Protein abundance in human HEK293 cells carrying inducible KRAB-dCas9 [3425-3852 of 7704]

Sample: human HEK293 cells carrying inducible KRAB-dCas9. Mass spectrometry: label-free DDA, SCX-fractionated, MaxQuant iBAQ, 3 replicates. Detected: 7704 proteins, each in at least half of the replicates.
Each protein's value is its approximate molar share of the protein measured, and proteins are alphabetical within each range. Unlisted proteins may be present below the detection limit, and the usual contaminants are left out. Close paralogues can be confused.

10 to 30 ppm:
* ACADSB Short/branched chain specific acyl-CoA dehydrogenase, mitochondrial
* ACADVL Very long-chain specific acyl-CoA dehydrogenase, mitochondrial
* ACTR6 Actin-related protein 6
* ADPGK ADP-dependent glucokinase
* AGO2 Protein argonaute-2
* AHCTF1 Protein ELYS
* AKAP1 A-kinase anchor protein 1, mitochondrial
* AKAP17A A-kinase anchor protein 17A
* AKT1 RAC-alpha serine/threonine-protein kinase
* ALAD Delta-aminolevulinic acid dehydratase
* ALCAM CD166 antigen
* ALDH5A1 Succinate-semialdehyde dehydrogenase, mitochondrial
* ALG11 GDP-Man:Man(3)GlcNAc(2)-PP-Dol alpha-1,2-mannosyltransferase
* ALG6 Dolichyl pyrophosphate Man9GlcNAc2 alpha-1,3-glucosyltransferase
* ALG8 Dolichyl pyrophosphate Glc1Man9GlcNAc2 alpha-1,3-glucosyltransferase
* ALKBH4 Alpha-ketoglutarate-dependent dioxygenase alkB homolog 4
* ANKRD28 Serine/threonine-protein phosphatase 6 regulatory ankyrin repeat subunit A
* ANXA3 Annexin A3
* AP1S2 AP-1 complex subunit sigma-2
* APLP2 Amyloid beta precursor like protein 2
* APOE Apolipoprotein E
* APP Amyloid-beta precursor protein
* ARG2 Arginase-2, mitochondrial
* ARHGEF1 Rho guanine nucleotide exchange factor 1
* ARID1A AT-rich interactive domain-containing protein 1A
* ARID3B AT-rich interactive domain-containing protein 3B
* ARMCX2 Armadillo repeat-containing X-linked protein 2
* ASMTL Probable bifunctional dTTP/UTP pyrophosphatase/methyltransferase protein
* ASRGL1 Isoaspartyl peptidase/L-asparaginase
* ATAD2 ATPase family AAA domain-containing protein 2
* ATP6AP1 V-type proton ATPase subunit S1
* ATRIP ATR-interacting protein
* ATXN3 Ataxin-3
* BAG5 BAG family molecular chaperone regulator 5
* BAIAP2L1 BAR/IMD domain-containing adapter protein 2-like 1
* BCL2L13 Bcl-2-like protein 13
* BLM RecQ-like DNA helicase BLM
* BNIP1 Vesicle transport protein SEC20
* BOD1 Biorientation of chromosomes in cell division protein 1
* BOLA1 BolA-like protein 1
* BOLA3 BolA-like protein 3
* BORCS8 BLOC-1-related complex subunit 8
* BPTF Nucleosome-remodeling factor subunit BPTF
* BRD3 Bromodomain-containing protein 3
* BRI3BP BRI3-binding protein
* BTAF1 TATA-binding protein-associated factor 172
* C17orf75 Protein Njmu-R1
* C18orf21 UPF0711 protein C18orf21
* C8orf82 UPF0598 protein C8orf82
* CARNMT1 Carnosine N-methyltransferase
* CARS2 Probable cysteine--tRNA ligase, mitochondrial
* CASP7 Caspase-7
* CC2D1A Coiled-coil and C2 domain-containing protein 1A
* CCDC51 Mitochondrial potassium channel
* CCDC97 Coiled-coil domain-containing protein 97
* CCNA2 Cyclin-A2
* CCNL2 Cyclin-L2
* CD276 CD276 antigen
* CD320 CD320 antigen
* CDC42EP1 Cdc42 effector protein 1
* CDC42SE2 CDC42 small effector protein 2
* CDK7 Cyclin-dependent kinase 7
* CDKN3 Cyclin-dependent kinase inhibitor 3
* CEBPZOS Protein CEBPZOS
* CENPM Centromere protein M
* CERS6 Ceramide synthase 6
* CERT1 Ceramide transfer protein
* CFAP36 Cilia- and flagella-associated protein 36
* CHCHD5 Coiled-coil-helix-coiled-coil-helix domain-containing protein 5
* CHMP6 Charged multivesicular body protein 6
* CHMP7 Charged multivesicular body protein 7
* CLCN7 H(+)/Cl(-) exchange transporter 7
* CLP1 Polyribonucleotide 5'-hydroxyl-kinase Clp1
* CLPTM1L Lipid scramblase CLPTM1L
* CNOT11 CCR4-NOT transcription complex subunit 11
* CNOT2 CCR4-NOT transcription complex subunit 2
* CNPY3 Protein canopy homolog 3
* COG4 Conserved oligomeric Golgi complex subunit 4
* COL4A2 Collagen alpha-2(IV) chain
* COMMD2 COMM domain-containing protein 2
* COQ3 Ubiquinone biosynthesis O-methyltransferase, mitochondrial
* COQ5 2-methoxy-6-polyprenyl-1,4-benzoquinol methylase, mitochondrial
* COX20 Cytochrome c oxidase assembly protein COX20, mitochondrial
* CPD Carboxypeptidase D
* CRNKL1 Crooked neck-like protein 1
* CTDSPL2 CTD small phosphatase-like protein 2
* CTSL Procathepsin L
* DBT Lipoamide acyltransferase component of branched-chain alpha-keto acid dehydrogenase complex, mitochondrial
* DCAF8 DDB1- and CUL4-associated factor 8
* DDX11 ATP-dependent DNA helicase DDX11
* DDX28 Probable ATP-dependent RNA helicase DDX28
* DERA Deoxyribose-phosphate aldolase
* DESI2 Deubiquitinase DESI2
* DGCR8 Microprocessor complex subunit DGCR8
* DHX8 ATP-dependent RNA helicase DHX8
* DICER1 Endoribonuclease Dicer
* DLGAP5 Disks large-associated protein 5
* DNAJC17 DnaJ homolog subfamily C member 17
* DOCK7 Dedicator of cytokinesis protein 7
* DPAGT1 UDP-N-acetylglucosamine--dolichyl-phosphate N-acetylglucosaminephosphotransferase
* DPCD Protein DPCD
* DVL2 Segment polarity protein dishevelled homolog DVL-2
* DYNLT3 Dynein light chain Tctex-type 3
* DYRK1A Dual specificity tyrosine-phosphorylation-regulated kinase 1A
* ECSIT Evolutionarily conserved signaling intermediate in Toll pathway, mitochondrial
* EEF2K Eukaryotic elongation factor 2 kinase
* EFL1 Elongation factor-like GTPase 1
* EIF2AK4 eIF-2-alpha kinase GCN2
* ELOA Elongin-A
* ERGIC2 Endoplasmic reticulum-Golgi intermediate compartment protein 2
* ERICH1 Glutamate-rich protein 1
* ESRRA Steroid hormone receptor ERR1
* EXD2 Exonuclease 3'-5' domain-containing protein 2
* FAM114A2 Protein FAM114A2
* FAM241A Uncharacterized protein FAM241A
* FBXL12 F-box/LRR-repeat protein 12
* FBXO7 F-box only protein 7
* FHL2 Four and a half LIM domains protein 2
* FHL3 Four and a half LIM domains protein 3
* FSAF1 40S small subunit processome assembly factor 1
* FTH1 Ferritin heavy chain
* FYTTD1 UAP56-interacting factor
* GAA Lysosomal alpha-glucosidase
* GCDH Glutaryl-CoA dehydrogenase, mitochondrial
* GDPGP1 GDP-D-glucose phosphorylase 1
* GLTP Glycolipid transfer protein
* GOLGA7 Golgin subfamily A member 7
* GOLIM4 Golgi integral membrane protein 4
* GOLPH3L Golgi phosphoprotein 3-like
* GPS2 G protein pathway suppressor 2
* GPSM1 G-protein-signaling modulator 1
* GRK2 Beta-adrenergic receptor kinase 1
* GSKIP GSK3B-interacting protein
* GTPBP3 5-taurinomethyluridine-[tRNA] synthase subunit GTPB3, mitochondrial
* GTPBP6 Putative GTP-binding protein 6
* GTPBP8 GTP-binding protein 8
* GUF1 Translation factor GUF1, mitochondrial
* GUK1 Guanylate kinase
* GXYLT1 Glucoside xylosyltransferase 1
* H1-3 Histone H1.3
* H7C0S8 Argininosuccinate lyase
* HAUS4 HAUS augmin-like complex subunit 4
* HDHD2 Haloacid dehalogenase-like hydrolase domain-containing protein 2
* HDHD3 Haloacid dehalogenase-like hydrolase domain-containing protein 3
* HGH1 Protein HGH1 homolog
* HINT3 Adenosine 5'-monophosphoramidase HINT3
* HIRIP3 HIRA-interacting protein 3
* HOMER1 Homer protein homolog 1
* HPF1 Histone PARylation factor 1
* HS1BP3 HCLS1-binding protein 3
* HSCB Iron-sulfur cluster co-chaperone protein HscB
* HTRA2 Serine protease HTRA2, mitochondrial
* HTT Huntingtin
* IFI30 Gamma-interferon-inducible lysosomal thiol reductase
* IGFBP2 Insulin-like growth factor-binding protein 2
* ING3 Inhibitor of growth protein 3
* INTS7 Integrator complex subunit 7
* IREB2 Iron-responsive element-binding protein 2
* IRF2BP2 Interferon regulatory factor 2-binding protein 2
* IRS2 Insulin receptor substrate 2
* ISCA2 Iron-sulfur cluster assembly 2 homolog, mitochondrial
* ITCH E3 ubiquitin-protein ligase Itchy homolog
* KCTD10 BTB/POZ domain-containing adapter for CUL3-mediated RhoA degradation protein 3
* KIF3B Kinesin-like protein KIF3B
* KLC2 Kinesin light chain 2
* KLF16 Krueppel-like factor 16
* KLF4 Krueppel-like factor 4
* KRT19 Keratin, type I cytoskeletal 19
* KXD1 KxDL motif-containing protein 1
* LAGE3 EKC/KEOPS complex subunit LAGE3
* LAMC1 Laminin subunit gamma-1
* LEMD3 Inner nuclear membrane protein Man1
* LIMK2 LIM domain kinase 2
* LNPK Endoplasmic reticulum junction formation protein lunapark
* LPCAT3 Lysophospholipid acyltransferase 5
* LRBA Lipopolysaccharide-responsive and beige-like anchor protein
* LSM14B Protein LSM14 homolog B
* LUZP1 Leucine zipper protein 1
* MAN1A1 Mannosyl-oligosaccharide 1,2-alpha-mannosidase IA
* MAP1S Microtubule-associated protein 1S
* MAP7 Ensconsin
* MAP7D1 MAP7 domain-containing protein 1
* MAPK8 Mitogen-activated protein kinase 8
* MAPKAPK2 MAP kinase-activated protein kinase 2
* MAPRE2 Microtubule-associated protein RP/EB family member 2
* MARK2 Serine/threonine-protein kinase MARK2
* MAU2 MAU2 chromatid cohesion factor homolog
* MBLAC2 Acyl-coenzyme A thioesterase MBLAC2
* MECR Enoyl-[acyl-carrier-protein] reductase, mitochondrial
* MED1 Mediator of RNA polymerase II transcription subunit 1
* MED17 Mediator of RNA polymerase II transcription subunit 17
* MED21 Mediator of RNA polymerase II transcription subunit 21
* MEX3A RNA-binding protein MEX3A
* MFN2 Mitofusin-2
* MGST1 Microsomal glutathione S-transferase 1
* MICU1 Calcium uptake protein 1, mitochondrial
* MID1IP1 Mid1-interacting protein 1
* MMACHC Cyanocobalamin reductase / alkylcobalamin dealkylase
* MON2 Protein MON2 homolog
* MRPL52 Large ribosomal subunit protein mL52
* MTERF3 Transcription termination factor 3, mitochondrial
* MTX3 Metaxin-3
* MVB12A Multivesicular body subunit 12A
* MYO5A Unconventional myosin-Va
* NAA35 N-alpha-acetyltransferase 35, NatC auxiliary subunit
* NACC1 Nucleus accumbens-associated protein 1
* NAPG Gamma-soluble NSF attachment protein
* NBN Nibrin
* NCS1 Neuronal calcium sensor 1
* NCSTN Nicastrin
* NDRG2 Protein NDRG2
* NDUFB2 NADH dehydrogenase [ubiquinone] 1 beta subcomplex subunit 2, mitochondrial
* NECAP1 Adaptin ear-binding coat-associated protein 1
* NEMF Ribosome quality control complex subunit NEMF
* NEMP1 Nuclear envelope integral membrane protein 1
* NFATC2IP NFATC2-interacting protein
* NHEJ1 Non-homologous end-joining factor 1
* NHERF2 Na(+)/H(+) exchange regulatory cofactor NHE-RF2
* NR2C2AP Nuclear receptor 2C2-associated protein
* NRBP1 Nuclear receptor-binding protein
* NSL1 Kinetochore-associated protein NSL1 homolog
* NUB1 NEDD8 ultimate buster 1
* NUDT12 NAD-capped RNA hydrolase NUDT12
* NUDT4 Diphosphoinositol polyphosphate phosphohydrolase 2
* NUP210 Nuclear pore membrane glycoprotein 210
* NUSAP1 Nucleolar and spindle-associated protein 1
* OFD1 Centriole and centriolar satellite protein OFD1
* OGFR Opioid growth factor receptor
* OPA3 Optic atrophy 3 protein
* ORC2 Origin recognition complex subunit 2
* ORMDL1 ORM1-like protein 1
* OSBPL3 Oxysterol-binding protein-related protein 3
* OVCA2 Esterase OVCA2
* OXCT1 Succinyl-CoA:3-ketoacid coenzyme A transferase 1, mitochondrial
* P4HA2 Prolyl 4-hydroxylase subunit alpha-2
* PALD1 Paladin
* PALM2AKAP2 PALM2-AKAP2 fusion protein
* PANK4 4'-phosphopantetheine phosphatase
* PARG Poly(ADP-ribose) glycohydrolase
* PARP2 Poly [ADP-ribose] polymerase 2
* PATZ1 POZ-, AT hook-, and zinc finger-containing protein 1
* PAXBP1 PAX3- and PAX7-binding protein 1
* PCGF6 Polycomb group RING finger protein 6
* PCK2 Phosphoenolpyruvate carboxykinase [GTP], mitochondrial
* PCLAF PCNA-associated factor
* PCM1 Pericentriolar material 1 protein
* PDF Peptide deformylase, mitochondrial
* PDIA5 Protein disulfide-isomerase A5
* PET117 Protein PET117 homolog, mitochondrial
* PEX11B Peroxisomal membrane protein 11B
* PEX3 Peroxisomal biogenesis factor 3
* PGGT1B Geranylgeranyl transferase type-1 subunit beta
* PHF3 PHD finger protein 3
* PHIP PH-interacting protein
* PHKA1 Phosphorylase b kinase regulatory subunit alpha, skeletal muscle isoform
* PIGU GPI-anchor transamidase component PIGU
* PIK3C3 Phosphatidylinositol 3-kinase catalytic subunit type 3
* PIK3R4 Phosphoinositide 3-kinase regulatory subunit 4
* PIP4K2B Phosphatidylinositol 5-phosphate 4-kinase type-2 beta
* PIP5K1A Phosphatidylinositol 4-phosphate 5-kinase type-1 alpha
* PLSCR1 Phospholipid scramblase 1
* POGLUT2 Protein O-glucosyltransferase 2
* POLD3 DNA polymerase delta subunit 3
* POLE DNA polymerase epsilon catalytic subunit A
* POLE2 DNA polymerase epsilon subunit 2
* POLR3A DNA-directed RNA polymerase III subunit RPC1
* POLR3F DNA-directed RNA polymerase III subunit RPC6
* PPM1A Protein phosphatase 1A
* PPP2R5A Serine/threonine-protein phosphatase 2A 56 kDa regulatory subunit alpha isoform
* PRCP Lysosomal Pro-X carboxypeptidase
* PRRC2A Protein PRRC2A
* PSME4 Proteasome activator complex subunit 4
* PTDSS1 Phosphatidylserine synthase 1
* PTGFRN Prostaglandin F2 receptor negative regulator
* PTK7 Inactive tyrosine-protein kinase 7
* PTPRF Receptor-type tyrosine-protein phosphatase F
* PUM2 Pumilio homolog 2
* PURB Transcriptional regulator protein Pur-beta
* PVR Poliovirus receptor
* QNG1 Queuosine 5'-phosphate N-glycosylase/hydrolase
* QPRT Nicotinate-nucleotide pyrophosphorylase [carboxylating]
* QSOX2 Sulfhydryl oxidase 2
* R3HDM1 R3H domain-containing protein 1
* R3HDM4 R3H domain-containing protein 4
* RAB23 Ras-related protein Rab-23
* RAB2B Ras-related protein Rab-2B
* RAB31 Ras-related protein Rab-31
* RABEP1 Rab GTPase-binding effector protein 1
* RABL2B/RABL2A Rab-like protein 2B
* RAD1 Cell cycle checkpoint protein RAD1
* RAI14 Ankycorbin
* RALB Ras-related protein Ral-B
* RAMAC/RAMACL RNA guanine-N7 methyltransferase activating subunit
* RARS2 Probable arginine--tRNA ligase, mitochondrial
* RBBP9 Serine hydrolase RBBP9
* RBIS Ribosomal biogenesis factor
* RBM12B RNA-binding protein 12B
* RBMXL1 RNA binding motif protein, X-linked-like-1
* RCC1L RCC1-like G exchanging factor-like protein
* RELCH RAB11-binding protein RELCH
* RIC8B Chaperone Ric-8B
* RIPK1 Receptor-interacting serine/threonine-protein kinase 1
* RMDN1 Regulator of microtubule dynamics protein 1
* RNF138 E3 ubiquitin-protein ligase RNF138
* RNF167 E3 ubiquitin-protein ligase RNF167
* RNF214 RING finger protein 214
* RNGTT mRNA-capping enzyme
* ROGDI Protein rogdi homolog
* RPP21 Ribonuclease P protein subunit p21
* RPUSD3 Mitochondrial mRNA pseudouridine synthase RPUSD3
* RRBP1 Ribosome-binding protein 1
* RRP8 Ribosomal RNA-processing protein 8
* RSPRY1 RING finger and SPRY domain-containing protein 1
* RTF2 Replication termination factor 2
* RUFY1 RUN and FYVE domain-containing protein 1
* RWDD4 RWD domain-containing protein 4
* SBNO1 Protein strawberry notch homolog 1
* SC5D Lathosterol oxidase
* SCD Stearoyl-CoA desaturase
* SCRIB Protein scribble homolog
* SDHAF2 Succinate dehydrogenase assembly factor 2, mitochondrial
* SEC16A Protein transport protein Sec16A
* SELENOF Selenoprotein F
* SEPHS2 Selenide, water dikinase 2
* SEPTIN10 Septin-10
* SERPINB1 Leukocyte elastase inhibitor
* SETD7 Histone-lysine N-methyltransferase SETD7
* SFXN4 Sideroflexin-4
* SGPL1 Sphingosine-1-phosphate lyase 1
* SH3PXD2B SH3 and PX domain-containing protein 2B
* SHOC2 Leucine-rich repeat protein SHOC-2
* SHROOM1 Protein Shroom1
* SKA3 Spindle and kinetochore-associated protein 3
* SLBP Histone RNA hairpin-binding protein
* SLC25A19 Mitochondrial thiamine pyrophosphate carrier
* SLC35B1 Solute carrier family 35 member B1
* SLC39A7 Zinc transporter SLC39A7
* SLC6A15 Sodium-dependent neutral amino acid transporter B(0)AT2
* SPG21 Maspardin
* SPRYD7 SPRY domain-containing protein 7
* SRA1 Steroid receptor RNA activator 1
* SREK1IP1 Protein SREK1IP1
* SRXN1 Sulfiredoxin-1
* SS18L1 Calcium-responsive transactivator
* SSBP3 Single-stranded DNA-binding protein 3
* SSNA1 Microtubule nucleation factor SSNA1
* STAT3 Signal transducer and activator of transcription 3
* STAT5B Signal transducer and activator of transcription 5B
* STIM1 Stromal interaction molecule 1
* STRIP1 Striatin-interacting protein 1
* STX5 Syntaxin-5
* STXBP1 Syntaxin-binding protein 1
* SUDS3 Sin3 histone deacetylase corepressor complex component SDS3
* SUN2 SUN domain-containing protein 2
* SUPT7L STAGA complex 65 subunit gamma
* SZRD1 SUZ RNA-binding domain-containing
* TACC3 Transforming acidic coiled-coil-containing protein 3
* TAF6 Transcription initiation factor TFIID subunit 6
* TAF9B Transcription initiation factor TFIID subunit 9B
* TBC1D10B TBC1 domain family member 10B
* TBC1D13 TBC1 domain family member 13
* TBC1D24 TBC1 domain family member 24
* TBP TATA-box-binding protein
* TEAD1 Transcriptional enhancer factor TEF-1
* THOC5 THO complex subunit 5
* TIMELESS Protein timeless homolog
* TIMM10B Mitochondrial import inner membrane translocase subunit Tim10 B
* TIMM21 Mitochondrial import inner membrane translocase subunit Tim21
* TIPIN TIMELESS-interacting protein
* TJP1 Tight junction protein 1
* TKFC Triokinase/FMN cyclase
* TLE5 TLE family member 5
* TLK2 Serine/threonine-protein kinase tousled-like 2
* TMED8 Protein TMED8
* TMEM160 Transmembrane protein 160
* TMEM222 Transmembrane protein 222
* TMT1A Thiol S-methyltransferase TMT1A
* TMTC3 Protein O-mannosyl-transferase TMTC3
* TP53BP2 Apoptosis-stimulating of p53 protein 2
* TPM2 Tropomyosin 2
* TRAFD1 TRAF-type zinc finger domain-containing protein 1
* TRAPPC2B/TRAPPC2 Trafficking protein particle complex subunit 2B
* TRAPPC5 Trafficking protein particle complex subunit 5
* TRIM32 E3 ubiquitin-protein ligase TRIM32
* TRIM65 E3 ubiquitin-protein ligase TRIM65
* TRMT11 tRNA (guanine(10)-N(2))-methyltransferase TRMT11
* TRMT2B tRNA (uracil-5-)-methyltransferase homolog B
* TRMT5 tRNA (guanine(37)-N(1))-methyltransferase
* TRNT1 CCA tRNA nucleotidyltransferase 1, mitochondrial
* TRRAP Transformation/transcription domain-associated protein
* TRUB2 Pseudouridylate synthase TRUB2, mitochondrial
* TSEN15 tRNA-splicing endonuclease subunit Sen15
* TTC5 Tetratricopeptide repeat protein 5
* TTYH3 Protein tweety homolog 3
* UBAC1 Ubiquitin-associated domain-containing protein 1
* UBE2H Ubiquitin-conjugating enzyme E2 H
* URI1 Unconventional prefoldin RPB5 interactor 1
* UTRN Utrophin
* VHL von Hippel-Lindau disease tumor suppressor
* VIRMA Protein virilizer homolog
* VPS26B Vacuolar protein sorting-associated protein 26B
* VPS28 Vacuolar protein sorting-associated protein 28 homolog
* VPS50 Syndetin
* VPS51 Vacuolar protein sorting-associated protein 51 homolog
* VPS72 Vacuolar protein sorting-associated protein 72 homolog
* VRK3 Serine/threonine-protein kinase VRK3
* WAPL Wings apart-like protein homolog
* WASF2 Actin-binding protein WASF2
* WASHC2A WASH complex subunit 2A
* WASHC4 WASH complex subunit 4
* WDR11 WD repeat-containing protein 11
* WDR35 WD repeat-containing protein 35
* XPO6 Exportin-6
* YBEY Endoribonuclease YbeY
* YIF1B Protein YIF1B
* YTHDF1 YTH domain-containing family protein 1
* ZBTB8OS Protein archease
* ZC3H4 Zinc finger CCCH domain-containing protein 4
* ZC3H7A Zinc finger CCCH domain-containing protein 7A
* ZCCHC10 Zinc finger CCHC domain-containing protein 10
* ZIC2 Zinc finger protein ZIC 2
* ZMYM2 Zinc finger MYM-type protein 2
* ZMYM4 Zinc finger MYM-type protein 4
* ZNF280C Zinc finger protein 280C
* ZNF638 Zinc finger protein 638
* ZNHIT2 Zinc finger HIT domain-containing protein 2
* ZNHIT3 Zinc finger HIT domain-containing protein 3
* ZWILCH Protein zwilch homolog